# accD (Acetyl-coenzyme A carboxylase carboxyl transferase subunit beta, chloroplastic) in Vitis vinifera [Q0ZJ11]

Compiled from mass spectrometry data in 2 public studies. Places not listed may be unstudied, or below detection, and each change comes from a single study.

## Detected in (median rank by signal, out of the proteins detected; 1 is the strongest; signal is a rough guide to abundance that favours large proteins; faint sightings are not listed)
  young leaf (Vitis vinifera with Grapevine red blotch virus)  no. 810 of 2400 (1 study)
  leaf (Vitis vinifera with Grapevine red blotch virus)  no. 1000 of 3000 (1 study)
  young leaf  no. 980 of 2400 (1 study)
  leaf  no. 1100 of 2900 (1 study)
  leaf petiole (Vitis vinifera with Grapevine red blotch virus)  no. 2400 of 4000 (1 study)
  leaf petiole  no. 2700 of 3900 (1 study)

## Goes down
  berry mesocarp of Niagara Rosada grapevine | veraison vs pre-veraison | quantified only in Pre-veraison (n=3)
  berry mesocarp of Niagara Rosada grapevine | post-veraison vs pre-veraison | quantified only in Pre-veraison (n=3)